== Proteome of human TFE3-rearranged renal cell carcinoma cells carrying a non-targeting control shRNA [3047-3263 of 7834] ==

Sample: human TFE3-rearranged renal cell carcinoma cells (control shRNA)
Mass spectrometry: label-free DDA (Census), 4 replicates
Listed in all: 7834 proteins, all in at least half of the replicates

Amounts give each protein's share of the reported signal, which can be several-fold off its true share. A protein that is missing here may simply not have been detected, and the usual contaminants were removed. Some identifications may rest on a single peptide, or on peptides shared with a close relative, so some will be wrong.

symbol	accession	description	abundance (ppm)	seen_in
BCL2L13	Q9BXK5	Bcl-2-like protein 13	57	4/4
CTBP1	Q13363	C-terminal-binding protein 1	57	4/4
DENND2B	P78524	DENN domain-containing protein 2B	57	4/4
CISD2	Q8N5K1	CDGSH iron-sulfur domain-containing protein 2	57	4/4
ARFGEF3	Q5TH69	Brefeldin A-inhibited guanine nucleotide-exchange protein 3	57	4/4
PEAK1	Q9H792	Inactive tyrosine-protein kinase PEAK1	57	4/4
SNRNP40	Q96DI7	U5 small nuclear ribonucleoprotein 40 kDa protein	57	4/4
NUDT3	O95989	Diphosphoinositol polyphosphate phosphohydrolase 1	57	2/4
CACYBP	Q9HB71	Calcyclin-binding protein	57	4/4
BCCIP	Q9P287	BRCA2 and CDKN1A-interacting protein	57	4/4
GOLM2	Q6P4E1	Protein GOLM2	57	4/4
GPATCH4	Q5T3I0	G patch domain-containing protein 4	57	4/4
UBE4B	O95155	Ubiquitin conjugation factor E4 B	57	4/4
PRKACA	P17612	cAMP-dependent protein kinase catalytic subunit alpha	57	4/4
BYSL	Q13895	Bystin	57	4/4
MRPL17	Q9NRX2	Large ribosomal subunit protein bL17m	57	4/4
NAP1L1	P55209	Nucleosome assembly protein 1-like 1	57	4/4
PABPC1L	Q4VXU2	Polyadenylate-binding protein 1-like	57	4/4
LEO1	Q8WVC0	RNA polymerase-associated protein LEO1	56	4/4
UQCRQ	O14949	Cytochrome b-c1 complex subunit 8	56	4/4
LSM2	Q9Y333	U6 snRNA-associated Sm-like protein LSm2	56	4/4
RNF6	Q9Y252	E3 ubiquitin-protein ligase RNF6	56	4/4
KMT2D	O14686	Histone-lysine N-methyltransferase 2D	56	4/4
REXO1	Q8N1G1	RNA exonuclease 1 homolog	56	4/4
OPTN	Q96CV9	Optineurin	56	4/4
RABAC1	Q9UI14	Prenylated Rab acceptor protein 1	56	4/4
TSN	Q15631	Translin	56	4/4
CIR1	Q86X95	Corepressor interacting with RBPJ 1	56	4/4
SNX27	Q96L92	Sorting nexin-27	56	4/4
PRKCQ	Q04759	Protein kinase C theta type	56	4/4
RRP15	Q9Y3B9	RRP15-like protein	56	4/4
ZDHHC13	Q8IUH4	Palmitoyltransferase ZDHHC13	56	4/4
CBX8	Q9HC52	Chromobox protein homolog 8	56	4/4
NCAPH	Q15003	Condensin complex subunit 2	56	4/4
LSG1	Q9H089	Large subunit GTPase 1 homolog	56	4/4
MRPL46	Q9H2W6	Large ribosomal subunit protein mL46	56	4/4
CHMP6	Q96FZ7	Charged multivesicular body protein 6	56	4/4
DHX36	Q9H2U1	ATP-dependent DNA/RNA helicase DHX36	56	4/4
PPIL2	Q13356	RING-type E3 ubiquitin-protein ligase PPIL2	56	4/4
STX6	O43752	Syntaxin-6	56	4/4
DNAJC9	Q8WXX5	DnaJ homolog subfamily C member 9	56	4/4
NDUFB4	O95168	NADH dehydrogenase [ubiquinone] 1 beta subcomplex subunit 4	56	4/4
POM121	Q96HA1	Nuclear envelope pore membrane protein POM 121	56	4/4
PPP4R3B	Q5MIZ7	Serine/threonine-protein phosphatase 4 regulatory subunit 3B	56	4/4
FAU	P62861	Ubiquitin-like FUBI-ribosomal protein eS30 fusion protein	56	2/4
FRMD6	Q96NE9	FERM domain-containing protein 6	56	4/4
ERGIC1	Q969X5	Endoplasmic reticulum-Golgi intermediate compartment protein 1	56	4/4
ZFHX3	Q15911	Zinc finger homeobox protein 3	56	4/4
COTL1	Q14019	Coactosin-like protein	56	4/4
SAP130	Q9H0E3	Histone deacetylase complex subunit SAP130	56	4/4
SLC25A40	Q8TBP6	Mitochondrial glutathione transporter SLC25A40	56	4/4
CTNNBL1	Q8WYA6	Beta-catenin-like protein 1	56	4/4
ARHGEF28	Q8N1W1	Rho guanine nucleotide exchange factor 28	56	4/4
NGDN	Q8NEJ9	Neuroguidin	56	4/4
TOX4	O94842	TOX high mobility group box family member 4	56	4/4
RSAD1	Q9HA92	Radical S-adenosyl methionine domain-containing protein 1, mitochondrial	56	4/4
UTP4	Q969X6	U3 small nucleolar RNA-associated protein 4 homolog	55	4/4
SGO2	Q562F6	Shugoshin 2	55	4/4
SBDS	Q9Y3A5	Ribosome maturation protein SBDS	55	4/4
TCF25	Q9BQ70	Ribosome quality control complex subunit TCF25	55	4/4
NAGK	Q9UJ70	N-acetyl-D-glucosamine kinase	55	4/4
SMNDC1	O75940	Survival of motor neuron-related-splicing factor 30	55	4/4
YTHDF1	Q9BYJ9	YTH domain-containing family protein 1	55	4/4
SLC25A20	O43772	Mitochondrial carnitine/acylcarnitine carrier protein	55	4/4
NUDT21	O43809	Cleavage and polyadenylation specificity factor subunit 5	55	4/4
TRIR	Q9BQ61	Telomerase RNA component interacting RNase	55	4/4
ODR4	Q5SWX8	Protein odr-4 homolog	55	4/4
MGAT5	Q09328	Alpha-1,6-mannosylglycoprotein 6-beta-N-acetylglucosaminyltransferase A	55	4/4
CPNE8	Q86YQ8	Copine-8	55	4/4
ACAD8	Q9UKU7	Isobutyryl-CoA dehydrogenase, mitochondrial	55	4/4
SURF4	O15260	Surfeit locus protein 4	55	4/4
CASC3	O15234	Protein CASC3	55	4/4
MAK16	Q9BXY0	Protein MAK16 homolog	55	4/4
ZFYVE26	Q68DK2	Zinc finger FYVE domain-containing protein 26	55	4/4
POLR3E	Q9NVU0	DNA-directed RNA polymerase III subunit RPC5	55	4/4
SCO2	O43819	Protein SCO2 homolog, mitochondrial	55	4/4
CENPC	Q03188	Centromere protein C	55	4/4
RETREG3	Q86VR2	Reticulophagy regulator 3	55	4/4
PYGM	P11217	Glycogen phosphorylase, muscle form	55	4/4
ALDH1L1	O75891	Cytosolic 10-formyltetrahydrofolate dehydrogenase	55	4/4
COX6C	P09669	Cytochrome c oxidase subunit 6C	55	4/4
TPD52	P55327	Tumor protein D52	55	4/4
TRMT5	Q32P41	tRNA (guanine(37)-N(1))-methyltransferase	55	4/4
KIF15	Q9NS87	Kinesin-like protein KIF15	55	4/4
NUP37	Q8NFH4	Nucleoporin Nup37	55	4/4
NPTN	Q9Y639	Neuroplastin	55	4/4
DHX38	Q92620	Pre-mRNA-splicing factor ATP-dependent RNA helicase PRP16	55	4/4
RLIM	Q9NVW2	E3 ubiquitin-protein ligase RLIM	55	4/4
TMEM106B	Q9NUM4	Transmembrane protein 106B	55	4/4
SLC25A18	Q9H1K4	Mitochondrial glutamate carrier 2	55	4/4
SELENOS	Q9BQE4	Selenoprotein S	55	4/4
PDZD8	Q8NEN9	PDZ domain-containing protein 8	55	4/4
USP9Y	O00507	Ubiquitin carboxyl-terminal hydrolase 9Y	55	4/4
ARFGAP3	Q9NP61	ADP-ribosylation factor GTPase-activating protein 3	55	4/4
H6PD	O95479	GDH/6PGL endoplasmic bifunctional protein	55	4/4
ADAMTS1	Q9UHI8	A disintegrin and metalloproteinase with thrombospondin motifs 1	55	4/4
CCDC93	Q567U6	Coiled-coil domain-containing protein 93	55	4/4
DBT	P11182	Lipoamide acyltransferase component of branched-chain alpha-keto acid dehydrogenase complex, mitochondrial	55	4/4
EIF2D	P41214	Eukaryotic translation initiation factor 2D	55	4/4
LRRC47	Q8N1G4	Leucine-rich repeat-containing protein 47	54	4/4
SMARCD1	Q96GM5	SWI/SNF-related matrix-associated actin-dependent regulator of chromatin subfamily D member 1	54	4/4
NDUFA12	Q9UI09	NADH dehydrogenase [ubiquinone] 1 alpha subcomplex subunit 12	54	4/4
TBL1XR1	Q9BZK7	F-box-like/WD repeat-containing protein TBL1XR1	54	4/4
ZNF516	Q92618	Zinc finger protein 516	54	4/4
CKMT1A	P12532	Creatine kinase U-type, mitochondrial	54	4/4
USP28	Q96RU2	Ubiquitin carboxyl-terminal hydrolase 28	54	4/4
MYO5B	Q9ULV0	Unconventional myosin-Vb	54	4/4
KANSL1	Q7Z3B3	KAT8 regulatory NSL complex subunit 1	54	4/4
SAMD9	Q5K651	Sterile alpha motif domain-containing protein 9	54	4/4
URB2	Q14146	Unhealthy ribosome biogenesis protein 2 homolog	54	4/4
DAPK3	O43293	Death-associated protein kinase 3	54	4/4
CAMSAP3	Q9P1Y5	Calmodulin-regulated spectrin-associated protein 3	54	4/4
UHRF2	Q96PU4	E3 ubiquitin-protein ligase UHRF2	54	4/4
RRP8	O43159	Ribosomal RNA-processing protein 8	54	4/4
RTN4IP1	Q8WWV3	NAD(P)H oxidoreductase RTN4IP1, mitochondrial	54	4/4
RB1	P06400	Retinoblastoma-associated protein	54	4/4
AGTPBP1	Q9UPW5	Cytosolic carboxypeptidase 1	54	4/4
EHD3	Q9NZN3	EH domain-containing protein 3	54	4/4
CTBP2	P56545	C-terminal-binding protein 2	54	4/4
SRP19	P09132	Signal recognition particle 19 kDa protein	54	4/4
TIMM8A	O60220	Mitochondrial import inner membrane translocase subunit Tim8 A	54	4/4
VPS28	Q9UK41	Vacuolar protein sorting-associated protein 28 homolog	54	4/4
SPATA16	Q9BXB7	Spermatogenesis-associated protein 16	54	4/4
LIMS1	P48059	LIM and senescent cell antigen-like-containing domain protein 1	54	4/4
ANKZF1	Q9H8Y5	tRNA endonuclease ANKZF1	54	4/4
KDM5A	P29375	Lysine-specific demethylase 5A	54	4/4
FBXO38	Q6PIJ6	F-box only protein 38	54	4/4
PON2	Q15165	Serum paraoxonase/arylesterase 2	54	4/4
STRN3	Q13033	Striatin-3	54	4/4
FYN	P06241	Tyrosine-protein kinase Fyn	54	4/4
COG8	Q96MW5	Conserved oligomeric Golgi complex subunit 8	54	4/4
AGTRAP	Q6RW13	Type-1 angiotensin II receptor-associated protein	54	4/4
WDR6	Q9NNW5	tRNA (34-2'-O)-methyltransferase regulator WDR6	54	4/4
TOLLIP	Q9H0E2	Toll-interacting protein	53	4/4
ACADSB	P45954	Short/branched chain specific acyl-CoA dehydrogenase, mitochondrial	53	4/4
BTAF1	O14981	TATA-binding protein-associated factor 172	53	4/4
POLD1	P28340	DNA polymerase delta catalytic subunit	53	4/4
FOXRED1	Q96CU9	FAD-dependent oxidoreductase domain-containing protein 1	53	4/4
HEXIM2	Q96MH2	Protein HEXIM2	53	4/4
NEDD4L	Q96PU5	E3 ubiquitin-protein ligase NEDD4-like	53	4/4
ADA	P00813	Adenosine deaminase	53	4/4
GNPDA1	P46926	Glucosamine-6-phosphate deaminase 1	53	4/4
TNPO2	O14787	Transportin-2	53	4/4
FOXK1	P85037	Forkhead box protein K1	53	4/4
TBC1D4	O60343	TBC1 domain family member 4	53	4/4
CMC2	Q9NRP2	COX assembly mitochondrial protein 2 homolog	53	4/4
DOCK6	Q96HP0	Dedicator of cytokinesis protein 6	53	4/4
H1-0	P07305	Histone H1.0	53	4/4
LARS2	Q15031	Leucine--tRNA ligase, mitochondrial	53	4/4
AKR7A2	O43488	Aflatoxin B1 aldehyde reductase member 2	53	4/4
MALT1	Q9UDY8	Mucosa-associated lymphoid tissue lymphoma translocation protein 1	53	4/4
PPIAL4H	A0A075B767	Peptidyl-prolyl cis-trans isomerase A-like 4H	53	4/4
PFDN2	Q9UHV9	Prefoldin subunit 2	53	4/4
MARK1	Q9P0L2	Serine/threonine-protein kinase MARK1	53	3/4
MME	P08473	Neprilysin	53	4/4
EARS2	Q5JPH6	Nondiscriminating glutamyl-tRNA synthetase EARS2, mitochondrial	53	4/4
DTNA	Q9Y4J8	Dystrobrevin alpha	53	4/4
TDRD7	Q8NHU6	Tudor domain-containing protein 7	53	4/4
SYNGR2	O43760	Synaptogyrin-2	53	4/4
EPB41L5	Q9HCM4	Band 4.1-like protein 5	53	4/4
BCAS2	O75934	Pre-mRNA-splicing factor SPF27	53	4/4
SUMF2	Q8NBJ7	Inactive C-alpha-formylglycine-generating enzyme 2	53	4/4
CD81	P60033	CD81 antigen	53	4/4
HACL1	Q9UJ83	2-hydroxyacyl-CoA lyase 1	53	4/4
L3MBTL3	Q96JM7	Lethal(3)malignant brain tumor-like protein 3	53	4/4
LARP7	Q4G0J3	La-related protein 7	53	4/4
GRB2	P62993	Growth factor receptor-bound protein 2	53	4/4
RLF	Q13129	Zinc finger protein Rlf	53	4/4
PPP1R9B	Q96SB3	Neurabin-2	53	4/4
RAP1GDS1	P52306	Rap1 GTPase-GDP dissociation stimulator 1	53	4/4
SNF8	Q96H20	Vacuolar-sorting protein SNF8	53	4/4
DRG1	Q9Y295	Developmentally-regulated GTP-binding protein 1	53	4/4
MRPL19	P49406	Large ribosomal subunit protein bL19m	53	4/4
CDCA3	Q99618	Cell division cycle-associated protein 3	53	4/4
LYST	Q99698	Lysosomal-trafficking regulator	53	4/4
TRMT6	Q9UJA5	tRNA (adenine(58)-N(1))-methyltransferase non-catalytic subunit TRM6	53	4/4
ARHGEF11	O15085	Rho guanine nucleotide exchange factor 11	53	4/4
CSNK1D	P48730	Casein kinase I isoform delta	53	4/4
UQCC1	Q9NVA1	Ubiquinol-cytochrome c reductase complex assembly factor 1	53	4/4
NDUFA13	Q9P0J0	NADH dehydrogenase [ubiquinone] 1 alpha subcomplex subunit 13	53	4/4
WWC3	Q9ULE0	Protein WWC3	52	4/4
ZNF827	Q17R98	Zinc finger protein 827	52	4/4
ASAP1	Q9ULH1	Arf-GAP with SH3 domain, ANK repeat and PH domain-containing protein 1	52	4/4
PRIM2	P49643	DNA primase large subunit	52	4/4
KDELR1	P24390	ER lumen protein-retaining receptor 1	52	4/4
PSME4	Q14997	Proteasome activator complex subunit 4	52	4/4
SLC25A35	Q3KQZ1	Solute carrier family 25 member 35	52	4/4
PHACTR2	O75167	Phosphatase and actin regulator 2	52	4/4
SLC2A1	P11166	Solute carrier family 2, facilitated glucose transporter member 1	52	4/4
OGA	O60502	Protein O-GlcNAcase	52	4/4
PIP4K2B	P78356	Phosphatidylinositol 5-phosphate 4-kinase type-2 beta	52	4/4
ATP6V1G1	O75348	V-type proton ATPase subunit G 1	52	4/4
CYB5B	O43169	Cytochrome b5 type B	52	4/4
ASPM	Q8IZT6	Abnormal spindle-like microcephaly-associated protein	52	4/4
POLR3C	Q9BUI4	DNA-directed RNA polymerase III subunit RPC3	52	4/4
TRABD	Q9H4I3	TraB domain-containing protein	52	4/4
YY1	P25490	Transcriptional repressor protein YY1	52	4/4
HPRT1	P00492	Hypoxanthine-guanine phosphoribosyltransferase	52	4/4
HDAC2	Q92769	Histone deacetylase 2	52	4/4
IMPA1	P29218	Inositol monophosphatase 1	52	4/4
RCOR1	Q9UKL0	REST corepressor 1	52	4/4
VPS52	Q8N1B4	Vacuolar protein sorting-associated protein 52 homolog	52	4/4
CEP135	Q66GS9	Centrosomal protein of 135 kDa	52	4/4
SNX3	O60493	Sorting nexin-3	52	4/4
ATXN10	Q9UBB4	Ataxin-10	52	4/4
UCHL5	Q9Y5K5	Ubiquitin carboxyl-terminal hydrolase isozyme L5	52	4/4
LANCL1	O43813	Glutathione S-transferase LANCL1	52	4/4
CKAP2	Q8WWK9	Cytoskeleton-associated protein 2	52	4/4
RPRD1B	Q9NQG5	Regulation of nuclear pre-mRNA domain-containing protein 1B	52	4/4
ARHGEF17	Q96PE2	Rho guanine nucleotide exchange factor 17	52	4/4
IFT81	Q8WYA0	Intraflagellar transport protein 81 homolog	52	4/4
PPP1R12C	Q9BZL4	Protein phosphatase 1 regulatory subunit 12C	52	4/4
SCML2	Q9UQR0	Sex comb on midleg-like protein 2	52	4/4
AS3MT	Q9HBK9	Arsenite methyltransferase	52	4/4
SNRPD3	P62318	Small nuclear ribonucleoprotein Sm D3	52	4/4
FAF1	Q9UNN5	FAS-associated factor 1	52	4/4
KDM5B	Q9UGL1	Lysine-specific demethylase 5B	52	4/4